== Early proteome response of human monocyte-derived dendritic cells to 1 hour of LPS ==

Human monocyte-derived dendritic cells were exposed to bacterial lipopolysaccharide (LPS) for 1 hour and compared with unstimulated cells from the same blood donors. LPS activates Toll-like receptor 4, which rapidly switches on NF-κB and AP-1 transcription factors and the production of cytokines and chemokines.

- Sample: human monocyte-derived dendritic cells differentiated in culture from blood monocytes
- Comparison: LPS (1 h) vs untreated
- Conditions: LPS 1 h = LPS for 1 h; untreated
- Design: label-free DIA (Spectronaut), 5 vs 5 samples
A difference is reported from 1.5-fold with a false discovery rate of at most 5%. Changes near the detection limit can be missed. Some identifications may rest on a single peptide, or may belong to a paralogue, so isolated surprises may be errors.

Of 5567 proteins tested, 17 were higher and 4 lower in “LPS 1 h” than in “untreated”.

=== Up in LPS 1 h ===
IL1B (Interleukin-1 beta): 15×, q=0.03; ZFP36 (mRNA decay activator protein ZFP36): 6.4×, q=0.04; CCL3 (C-C motif chemokine 3): 6×, q=0.005; PLAUR (Urokinase plasminogen activator surface receptor): 4.1×, q=0.001; NPC2 (NPC intracellular cholesterol transporter 2): 3.8×, q=0.002; CD40 (Tumor necrosis factor receptor superfamily member 5): 3.4×, q=0.005; JTB (Protein JTB): 3.2×, q=0.01; CTSZ (Cathepsin Z): 2.9×, q=0.001; CCL22 (C-C motif chemokine 22): 2.5×, q=0.008; MARCKSL1 (MARCKS-related protein): 2.2×, q=0.04; VKORC1 (Vitamin K epoxide reductase complex subunit 1): 2.1×, q=0.008; CDA (Cytidine deaminase): 2×, q=0.005; JUN (Transcription factor Jun): 2×, q=0.02; CHCHD7 (Coiled-coil-helix-coiled-coil-helix domain-containing protein 7): 1.9×, q=0.004; CRIP1 (Cysteine-rich protein 1): 1.6×, q=0.04; CCL17 (C-C motif chemokine 17): 1.6×, q=0.03; HLA-A (HLA class I histocompatibility antigen, A alpha chain): 1.6×, q=0.008.

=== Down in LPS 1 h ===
IL1RL1 (Interleukin-1 receptor-like 1): 2.7×, q=0.008; TXNIP (Thioredoxin-interacting protein): 2.7×, q=0.02; TREM2 (Triggering receptor expressed on myeloid cells 2): 2.1×, q=0.002; SLC25A46 (Mitochondrial outer membrane protein SLC25A46): 1.7×, q=0.03.

The early changes include fast-responding inflammatory products such as IL1B and CCL3, together with the mRNA-decay factor ZFP36 and the transcription factor JUN, which are classic immediate-early genes. TXNIP and TREM2 are among the proteins that fall. The cells come from different donors, so individual variation adds to the noise.